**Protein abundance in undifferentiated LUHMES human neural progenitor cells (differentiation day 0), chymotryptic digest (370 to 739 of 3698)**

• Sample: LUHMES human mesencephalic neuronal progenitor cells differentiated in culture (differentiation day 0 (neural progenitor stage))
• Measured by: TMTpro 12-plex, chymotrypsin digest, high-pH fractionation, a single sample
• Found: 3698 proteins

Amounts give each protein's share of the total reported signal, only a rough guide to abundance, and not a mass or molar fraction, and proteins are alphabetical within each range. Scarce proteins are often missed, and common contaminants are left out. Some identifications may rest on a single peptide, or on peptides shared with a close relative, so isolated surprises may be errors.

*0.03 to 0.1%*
Gene	Name
AARS1	Alanine--tRNA ligase, cytoplasmic
AASDHPPT	L-aminoadipate-semialdehyde dehydrogenase-phosphopantetheinyl transferase
ABCF1	ATP-binding cassette sub-family F member 1
ACAA2	3-ketoacyl-CoA thiolase, mitochondrial
ACACA	Acetyl-CoA carboxylase 1
ACOT7	Cytosolic acyl coenzyme A thioester hydrolase
ACTG2	Actin, gamma-enteric smooth muscle
ACTR1A	Alpha-centractin
ACTR2	Actin-related protein 2
ACTR3	Actin-related protein 3
ADH5	Alcohol dehydrogenase class-3
ADSL	Adenylosuccinate lyase
AFG3L2	Mitochondrial inner membrane m-AAA protease component AFG3L2
AGPS	Alkyldihydroxyacetonephosphate synthase, peroxisomal
AHSA1	Activator of 90 kDa heat shock protein ATPase homolog 1
AIFM1	Apoptosis-inducing factor 1, mitochondrial
AK2	Adenylate kinase 2, mitochondrial
AKR1A1	Aldo-keto reductase family 1 member A1
ALDH9A1	4-trimethylaminobutyraldehyde dehydrogenase
ANP32E	Acidic leucine-rich nuclear phosphoprotein 32 family member E
AP1B1	AP-1 complex subunit beta-1
APEH	Acylamino-acid-releasing enzyme
API5	Apoptosis inhibitor 5
APMAP	Adipocyte plasma membrane-associated protein
APRT	Adenine phosphoribosyltransferase
ARCN1	Coatomer subunit delta
ARF3	ADP-ribosylation factor 3
ARF4	ADP-ribosylation factor 4
ARHGDIA	Rho GDP-dissociation inhibitor 1
ARPC1A	Actin-related protein 2/3 complex subunit 1A
ARPC2	Actin-related protein 2/3 complex subunit 2
ASNS	Asparagine synthetase [glutamine-hydrolyzing]
ATAD3A	ATPase family AAA domain-containing protein 3A
ATP1A3	Sodium/potassium-transporting ATPase subunit alpha-3
ATP5IF1	ATPase inhibitor, mitochondrial
ATP5PD	ATP synthase peripheral stalk subunit d, mitochondrial
ATP5PF	ATP synthase peripheral stalk subunit F6, mitochondrial
ATP6V1A	V-type proton ATPase catalytic subunit A
BAG2	BAG family molecular chaperone regulator 2
BAZ1B	Tyrosine-protein kinase BAZ1B
BCAP31	B-cell receptor-associated protein 31
BCAS2	Pre-mRNA-splicing factor SPF27
BCLAF1	Bcl-2-associated transcription factor 1
BSG	Basigin
BTF3	Transcription factor BTF3
BZW2	eIF5-mimic protein 1
CACYBP	Calcyclin-binding protein
CALU	Calumenin
CAP1	Adenylyl cyclase-associated protein 1
CAPZA1	F-actin-capping protein subunit alpha-1
CARM1	Histone-arginine methyltransferase CARM1
CBX5	Chromobox protein homolog 5
CCAR2	Cell cycle and apoptosis regulator protein 2
CDC37	Hsp90 co-chaperone Cdc37
CLIC4	Chloride intracellular channel protein 4
CLNS1A	Methylosome subunit pICln
CLTA	Clathrin light chain A
CNN3	Calponin-3
COPB1	Coatomer subunit beta
COPE	Coatomer subunit epsilon
COPG1	Coatomer subunit gamma-1
COPS2	COP9 signalosome complex subunit 2
COPS5	COP9 signalosome complex subunit 5
COX7C	Cytochrome c oxidase subunit 7C, mitochondrial
CTPS1	CTP synthase 1
CTSC	Dipeptidyl peptidase 1
CTTN	Src substrate cortactin
CYC1	Cytochrome c1, heme protein, mitochondrial
DARS1	Aspartate--tRNA ligase, cytoplasmic
DCTN2	Dynactin subunit 2
DCTPP1	dCTP pyrophosphatase 1
DDOST	Dolichyl-diphosphooligosaccharide--protein glycosyltransferase 48 kDa subunit
DDT	D-dopachrome decarboxylase
DDX18	ATP-dependent RNA helicase DDX18
DDX19B	ATP-dependent RNA helicase DDX19B
DDX46	Probable ATP-dependent RNA helicase DDX46
DHCR24	Delta(24)-sterol reductase
DIS3	Exosome complex exonuclease RRP44
DLAT	Dihydrolipoyllysine-residue acetyltransferase component of pyruvate dehydrogenase complex, mitochondrial
DNAJB11	DnaJ homolog subfamily B member 11
DNAJB6	DnaJ homolog subfamily B member 6
DNM2	Dynamin-2
DPP3	Dipeptidyl peptidase 3
DYNC1LI1	Cytoplasmic dynein 1 light intermediate chain 1
EBNA1BP2	Probable rRNA-processing protein EBP2
ECHS1	Enoyl-CoA hydratase, mitochondrial
ECI1	Enoyl-CoA delta isomerase 1, mitochondrial
EEF1E1	Eukaryotic translation elongation factor 1 epsilon-1
EFTUD2	116 kDa U5 small nuclear ribonucleoprotein component
EIF1AX	Eukaryotic translation initiation factor 1A, X-chromosomal
EIF2S1	Eukaryotic translation initiation factor 2 subunit 1
EIF2S3	Eukaryotic translation initiation factor 2 subunit 3
EIF3F	Eukaryotic translation initiation factor 3 subunit F
EIF3G	Eukaryotic translation initiation factor 3 subunit G
EIF3K	Eukaryotic translation initiation factor 3 subunit K
EIF3M	Eukaryotic translation initiation factor 3 subunit M
EIF4A2	Eukaryotic initiation factor 4A-II
EIF4EBP1	Eukaryotic translation initiation factor 4E-binding protein 1
EIF5	Eukaryotic translation initiation factor 5
EIF5B	Eukaryotic translation initiation factor 5B
ERH	Enhancer of rudimentary homolog
ERP44	Endoplasmic reticulum resident protein 44
ETF1	Eukaryotic peptide chain release factor subunit 1
FADS2	Acyl-CoA 6-desaturase
FAF2	FAS-associated factor 2
FARSA	Phenylalanine--tRNA ligase alpha subunit
FARSB	Phenylalanine--tRNA ligase beta subunit
FBL	rRNA 2'-O-methyltransferase fibrillarin
FDFT1	Squalene synthase
FEN1	Flap endonuclease 1
FKBP1A	Peptidyl-prolyl cis-trans isomerase FKBP1A
FKBP5	Peptidyl-prolyl cis-trans isomerase FKBP5
FLNA	Filamin-A
FLNB	Filamin-B
FLNC	Filamin-C
FUBP1	Far upstream element-binding protein 1
G3BP2	Ras GTPase-activating protein-binding protein 2
G6PD	Glucose-6-phosphate 1-dehydrogenase
GART	Trifunctional purine biosynthetic protein adenosine-3
GEMIN5	Gem-associated protein 5
GLO1	Lactoylglutathione lyase
GLOD4	Glyoxalase domain-containing protein 4
GNB1	Guanine nucleotide-binding protein G(I)/G(S)/G(T) subunit beta-1
GNL3	Guanine nucleotide-binding protein-like 3
GNS	N-acetylglucosamine-6-sulfatase
GOT1	Aspartate aminotransferase, cytoplasmic
GRWD1	Glutamate-rich WD repeat-containing protein 1
GSR	Glutathione reductase, mitochondrial
GSS	Glutathione synthetase
H1-10	Histone H1.10
H1-3	Histone H1.3
HADHB	Trifunctional enzyme subunit beta, mitochondrial
HDAC2	Histone deacetylase 2
HDLBP	Vigilin
HK1	Hexokinase-1
HMGB2	High mobility group protein B2
HNRNPAB	Heterogeneous nuclear ribonucleoprotein A/B
HNRNPUL1	Heterogeneous nuclear ribonucleoprotein U-like protein 1
HPDL	4-hydroxyphenylpyruvate dioxygenase-like protein
HSD17B10	3-hydroxyacyl-CoA dehydrogenase type-2
HTATSF1	17S U2 SnRNP complex component HTATSF1
HYOU1	Hypoxia up-regulated protein 1
IARS2	Isoleucine--tRNA ligase, mitochondrial
IDH1	Isocitrate dehydrogenase [NADP] cytoplasmic
IDH2	Isocitrate dehydrogenase [NADP], mitochondrial
JADE1	Protein Jade-1
KARS1	Lysine--tRNA ligase
KHDRBS1	KH domain-containing, RNA-binding, signal transduction-associated protein 1
KHSRP	Far upstream element-binding protein 2
KIF5B	Kinesin-1 heavy chain
LAP3	Cytosol aminopeptidase
LMAN1	Protein ERGIC-53
LMNA	Prelamin-A/C
LONP1	Lon protease homolog, mitochondrial
LSM7	U6 snRNA-associated Sm-like protein LSm7
LUC7L2	Putative RNA-binding protein Luc7-like 2
MACROH2A1	Core histone macro-H2A.1
MCM2	DNA replication licensing factor MCM2
MCM4	DNA replication licensing factor MCM4
MCM5	DNA replication licensing factor MCM5
MCM6	DNA replication licensing factor MCM6
MCM7	DNA replication licensing factor MCM7
ME2	NAD-dependent malic enzyme, mitochondrial
METAP2	Methionine aminopeptidase 2
MPST	3-mercaptopyruvate sulfurtransferase
MSH2	DNA mismatch repair protein Msh2
MSH6	DNA mismatch repair protein Msh6
MSI1	RNA-binding protein Musashi homolog 1
MSN	Moesin
MTHFD1L	Monofunctional C1-tetrahydrofolate synthase, mitochondrial
MTHFD2	Bifunctional methylenetetrahydrofolate dehydrogenase/cyclohydrolase, mitochondrial
MVP	Major vault protein
MYDGF	Myeloid-derived growth factor
MYL12B	Myosin regulatory light chain 12B
NDUFB10	NADH dehydrogenase [ubiquinone] 1 beta subcomplex subunit 10
NDUFS1	NADH-ubiquinone oxidoreductase 75 kDa subunit, mitochondrial
NDUFS2	NADH dehydrogenase [ubiquinone] iron-sulfur protein 2, mitochondrial
NEFL	Neurofilament light polypeptide
NEFM	Neurofilament medium polypeptide
NES	Nestin
NIPSNAP1	Protein NipSnap homolog 1
NLN	Neurolysin, mitochondrial
NME1	Nucleoside diphosphate kinase A
NOLC1	Nucleolar and coiled-body phosphoprotein 1
NOMO2	BOS complex subunit NOMO2
NOP2	28S rRNA (cytosine(4447)-C(5))-methyltransferase
NOP56	Nucleolar protein 56
NSUN2	RNA cytosine C(5)-methyltransferase NSUN2
NUDC	Nuclear migration protein nudC
NUDT21	Cleavage and polyadenylation specificity factor subunit 5
NUP62	Nuclear pore glycoprotein p62
NUP93	Nuclear pore complex protein Nup93
NUTF2	Nuclear transport factor 2
OLA1	Obg-like ATPase 1
OR56B4	Olfactory receptor 56B4
PABPC4	Polyadenylate-binding protein 4
PAFAH1B2	Platelet-activating factor acetylhydrolase IB subunit alpha2
PAFAH1B3	Platelet-activating factor acetylhydrolase IB subunit alpha1
PAK2	Serine/threonine-protein kinase PAK 2
PCBP2	Poly(rC)-binding protein 2
PDCD11	Protein RRP5 homolog
PDCD4	Programmed cell death protein 4
PDCD6IP	Programmed cell death 6-interacting protein
PDHA1	Pyruvate dehydrogenase E1 component subunit alpha, somatic form, mitochondrial
PDHB	Pyruvate dehydrogenase E1 component subunit beta, mitochondrial
PEPD	Xaa-Pro dipeptidase
PES1	Pescadillo homolog
PFDN6	Prefoldin subunit 6
PFKM	ATP-dependent 6-phosphofructokinase, muscle type
PGRMC2	Membrane-associated progesterone receptor component 2
PHB2	Prohibitin-2
PIN1	Peptidyl-prolyl cis-trans isomerase NIMA-interacting 1
PLCE1	1-phosphatidylinositol 4,5-bisphosphate phosphodiesterase epsilon-1
PLCG1	1-phosphatidylinositol 4,5-bisphosphate phosphodiesterase gamma-1
PLD3	5'-3' exonuclease PLD3
PLRG1	Pleiotropic regulator 1
PPAT	Amidophosphoribosyltransferase
PPP1CA	Serine/threonine-protein phosphatase PP1-alpha catalytic subunit
PPP2CB	Serine/threonine-protein phosphatase 2A catalytic subunit beta isoform
PPP2R2A	Serine/threonine-protein phosphatase 2A 55 kDa regulatory subunit B alpha isoform
PPP5C	Serine/threonine-protein phosphatase 5
PPT1	Palmitoyl-protein thioesterase 1
PREP	Prolyl endopeptidase
PRPF40A	Pre-mRNA-processing factor 40 homolog A
PSIP1	PC4 and SFRS1-interacting protein
PSMA1	Proteasome subunit alpha type-1
PSMA4	Proteasome subunit alpha type-4
PSMA6	Proteasome subunit alpha type-6
PSMA7	Proteasome subunit alpha type-7
PSMB1	Proteasome subunit beta type-1
PSMB3	Proteasome subunit beta type-3
PSMB6	Proteasome subunit beta type-6
PSMC3	26S proteasome regulatory subunit 6A
PSMD1	26S proteasome non-ATPase regulatory subunit 1
PSMD10	26S proteasome non-ATPase regulatory subunit 10
PSMD11	26S proteasome non-ATPase regulatory subunit 11
PSMD13	26S proteasome non-ATPase regulatory subunit 13
PSMD14	26S proteasome non-ATPase regulatory subunit 14
PSMD4	26S proteasome non-ATPase regulatory subunit 4
PSMD6	26S proteasome non-ATPase regulatory subunit 6
PSMD7	26S proteasome non-ATPase regulatory subunit 7
PSMD8	26S proteasome non-ATPase regulatory subunit 8
PSME3	Proteasome activator complex subunit 3
PTGES3	Prostaglandin E synthase 3
PUF60	Poly(U)-binding-splicing factor PUF60
PWP1	Periodic tryptophan protein 1 homolog
PYGB	Glycogen phosphorylase, brain form
QARS1	Glutamine--tRNA ligase
QPRT	Nicotinate-nucleotide pyrophosphorylase [carboxylating]
RAB10	Ras-related protein Rab-10
RAB5C	Ras-related protein Rab-5C
RAC1	Ras-related C3 botulinum toxin substrate 1
RALY	RNA-binding protein Raly
RAP1B	Ras-related protein Rap-1b
RBM4	RNA-binding protein 4
RCN2	Reticulocalbin-2
RGS10	Regulator of G-protein signaling 10
RNH1	Ribonuclease inhibitor
RO60	RNA-binding protein RO60
RPL10A	Large ribosomal subunit protein uL1
RPL12	Large ribosomal subunit protein uL11
RPL13	Large ribosomal subunit protein eL13
RPL14	Large ribosomal subunit protein eL14
RPL15	Large ribosomal subunit protein eL15
RPL18	Large ribosomal subunit protein eL18
RPL21	Large ribosomal subunit protein eL21
RPL22L1	Ribosomal protein eL22-like
RPL23A	Large ribosomal subunit protein uL23
RPL24	Large ribosomal subunit protein eL24
RPL26	Large ribosomal subunit protein uL24
RPL27A	Large ribosomal subunit protein uL15
RPL28	Large ribosomal subunit protein eL28
RPL29	Large ribosomal subunit protein eL29
RPL31	Large ribosomal subunit protein eL31
RPL32	Large ribosomal subunit protein eL32
RPL35	Large ribosomal subunit protein uL29
RPL38	Large ribosomal subunit protein eL38
RPL9	Large ribosomal subunit protein uL6
RPLP1	Large ribosomal subunit protein P1
RPLP2	Large ribosomal subunit protein P2
RPS10	Small ribosomal subunit protein eS10
RPS11	Small ribosomal subunit protein uS17
RPS13	Small ribosomal subunit protein uS15
RPS15	Small ribosomal subunit protein uS19
RPS16	Small ribosomal subunit protein uS9
RPS27L	Ribosomal protein eS27-like
RPS3	Small ribosomal subunit protein uS3
RPS5	Small ribosomal subunit protein uS7
RRM1	Ribonucleoside-diphosphate reductase large subunit
RRM2	Ribonucleoside-diphosphate reductase subunit M2
RSL24D1	Probable ribosome biogenesis protein RLP24
RTCB	RNA-splicing ligase RtcB homolog
S100A6	Protein S100-A6
SAE1	SUMO-activating enzyme subunit 1
SAFB	Scaffold attachment factor B1
SAR1A	Small COPII coat GTPase SAR1A
SART3	Spliceosome associated factor 3, U4/U6 recycling protein
SDHA	Succinate dehydrogenase [ubiquinone] flavoprotein subunit, mitochondrial
SDHB	Succinate dehydrogenase [ubiquinone] iron-sulfur subunit, mitochondrial
SEC22B	Vesicle-trafficking protein SEC22b
SEC31A	Protein transport protein Sec31A
SEPTIN11	Septin-11
SF3A1	Splicing factor 3A subunit 1
SF3A3	Splicing factor 3A subunit 3
SF3B2	Splicing factor 3B subunit 2
SF3B6	Splicing factor 3B subunit 6
SKIC8	Superkiller complex protein 8
SMARCA4	SWI/SNF-related matrix-associated actin-dependent regulator of chromatin subfamily A member 4
SMARCC1	SWI/SNF complex subunit SMARCC1
SMC4	Structural maintenance of chromosomes protein 4
SMU1	WD40 repeat-containing protein SMU1
SNRNP40	U5 small nuclear ribonucleoprotein 40 kDa protein
SNRPD2	Small nuclear ribonucleoprotein Sm D2
SNU13	NHP2-like protein 1
SOD1	Superoxide dismutase [Cu-Zn]
SPTBN1	Spectrin beta chain, non-erythrocytic 1
SPTBN2	Spectrin beta chain, non-erythrocytic 2
SRI	Sorcin
SRM	Spermidine synthase
SRP9	Signal recognition particle 9 kDa protein
SRSF10	Serine/arginine-rich splicing factor 10
SRSF2	Serine/arginine-rich splicing factor 2
SRSF5	Serine/arginine-rich splicing factor 5
SRSF7	Serine/arginine-rich splicing factor 7
SSBP1	Single-stranded DNA-binding protein, mitochondrial
SSR4	Translocon-associated protein subunit delta
ST13	Hsc70-interacting protein
STMN1	Stathmin
TALDO1	Transaldolase
TARDBP	TAR DNA-binding protein 43
TFAM	Transcription factor A, mitochondrial
THRAP3	Thyroid hormone receptor-associated protein 3
TIAL1	Nucleolysin TIAR
TIMM13	Mitochondrial import inner membrane translocase subunit Tim13
TIMM50	Mitochondrial import inner membrane translocase subunit TIM50
TMED10	Transmembrane emp24 domain-containing protein 10
TMED9	Transmembrane emp24 domain-containing protein 9
TOMM40	Mitochondrial import receptor subunit TOM40 homolog
TP53BP1	TP53-binding protein 1
TPM3	Tropomyosin alpha-3 chain
TPR	Nucleoprotein TPR
TPT1	Translationally-controlled tumor protein
TSFM	Elongation factor Ts, mitochondrial
TSN	Translin
TUBB	Tubulin beta chain
TXN	Thioredoxin
TXNDC17	Thioredoxin domain-containing protein 17
TXNDC5	Thioredoxin domain-containing protein 5
TXNL1	Thioredoxin-like protein 1
U2AF2	Splicing factor U2AF 65 kDa subunit
UBA2	SUMO-activating enzyme subunit 2
UBE2I	SUMO-conjugating enzyme UBC9
UBE2L3	Ubiquitin-conjugating enzyme E2 L3
UBE2N	Ubiquitin-conjugating enzyme E2 N
UBE2V1	Ubiquitin-conjugating enzyme E2 variant 1
UBTF	Nucleolar transcription factor 1
UGDH	UDP-glucose 6-dehydrogenase
UQCRFS1	Cytochrome b-c1 complex subunit Rieske, mitochondrial
USP7	Ubiquitin carboxyl-terminal hydrolase 7
VARS1	Valine--tRNA ligase
VRK1	Serine/threonine-protein kinase VRK1
WARS1	Tryptophan--tRNA ligase, cytoplasmic
WDR5	WD repeat-containing protein 5
WDR77	Methylosome protein WDR77
WDR82	WD repeat-containing protein 82
XPO1	Exportin-1
XPO5	Exportin-5
XRN2	5'-3' exoribonuclease 2
YARS1	Tyrosine--tRNA ligase, cytoplasmic
YWHAB	14-3-3 protein beta/alpha